Uncharacterized protein (LOC714226), Macaca mulatta

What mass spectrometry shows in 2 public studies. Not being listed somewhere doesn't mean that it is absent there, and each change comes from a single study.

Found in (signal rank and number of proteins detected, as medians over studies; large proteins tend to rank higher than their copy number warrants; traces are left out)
pancreas — rank 960 of 5300 (1 study)
adrenal gland — rank 1300 of 7100 (1 study)
duodenum — rank 1700 of 5900 (1 study)
seminal plasma — rank 990 of 1600 (1 study)
kidney — rank 1900 of 5900 (1 study)
skeletal muscle — rank 1100 of 2000 (1 study)
aortic arch — rank 1700 of 4800 (1 study)
cecum — rank 2100 of 6500 (1 study)
ovary — rank 1800 of 4400 (1 study)
ileocecum — rank 2100 of 5300 (1 study)
stomach — rank 2500 of 6600 (1 study)
fallopian tube — rank 2500 of 6400 (1 study)
supramarginal gyrus — rank 2500 of 6200 (1 study)
thymus — rank 2700 of 6800 (1 study)
facial skin — rank 1900 of 3400 (1 study)
frontal pole — rank 2700 of 6000 (1 study)
thyroid gland — rank 2600 of 5000 (1 study)
carotid artery — rank 2800 of 4500 (1 study)
skin of back — rank 3300 of 5300 (1 study)
hypothalamus — rank 3800 of 6100 (1 study)
superior temporal gyrus — rank 4100 of 6000 (1 study)